**Mns1 (Meiosis-specific nuclear structural protein 1), Mus musculus**

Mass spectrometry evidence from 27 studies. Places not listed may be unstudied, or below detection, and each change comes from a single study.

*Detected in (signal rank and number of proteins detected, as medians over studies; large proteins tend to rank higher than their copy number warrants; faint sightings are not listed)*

  sperm — #1000 of 4600 (2 studies, 950 to 1100)
  mast cells — #1700 of 6600 (1 study)
  round spermatids — #1900 of 6100 (2 studies, 1100 to 2700)
  cortical GFP-negative cells — #1500 of 3200 (1 study)
  testis — #2900 of 5900 (5 studies, 790 to 6400)
  NIH-3T3 cells — #3800 of 6800 (1 study)
  forebrain — #4100 of 7600 (1 study)
  activated CD4+ T cells — #3300 of 4800 (1 study)
  spermatogonia — #4100 of 7300 (1 study)
  microglia — #4100 of 6000 (1 study)
  blood progenitor cells — #5000 of 8300 (1 study)
  MIN6 cells — #5000 of 8300 (1 study)
  brain — #5600 of 9900 (1 study)
  spermatocytes — #4700 of 7000 (1 study)

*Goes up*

  Ant2 knockout vs wild type [CD8 T cells from spleen of mice]: quantified only in Ant2 knockout (n=5)
  CD3/CD28 stimulation for 48 h vs not stimulated, Foxk1 knockout [CD8+ T cells from wild-type mice]: 3.3x (n=4)
  Slc6a6 (TauT) knockout vs wild type [Lin-negative leukemia stem cells sorted from spleens of leukemic mice]: 1.8x (n=5)
  IL-4 vs untreated [cultured primary mouse mast cells]: 1.6x (n=4)

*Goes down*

  adenine-induced chronic kidney disease vs control diet, both vehicle-treated [tibial bone marrow of adult male C57BL/6JCrl mice]: 2.1x (n=5)
  200 nM halofuginone (5 h) vs untreated, in eIF2α S/S cells [mouse embryonic fibroblasts with wild-type eIF2α (S/S)]: 2.2x (n=2)
  200 nM halofuginone (5 h) vs untreated, in eIF2α A/A cells [mouse embryonic fibroblasts with non-phosphorylatable eIF2α (S51A, A/A)]: 1.5x (n=2)
  bleomycin (21 days) vs PBS, in wild type [lung of adult C57BL/6J mice]: 1.6x (n=3)
  Tmem232 knockout vs wild type [sperm from the cauda epididymis of 8-week-old male mice]: 2.3x (n=3)
  cold (5 °C) vs thermoneutral (30 °C), 3 weeks [subcutaneous white adipose tissue of male C57BL/6J mice]: 1.8x (n=5)

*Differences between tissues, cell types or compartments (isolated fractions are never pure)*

  GFP-positive interneurons vs GFP-negative cells, both from sham mice [Mus musculus]: 1.8x lower (n=6)
  nucleus vs cytosol [mouse neural stem cells]: 1.6x lower (n=4)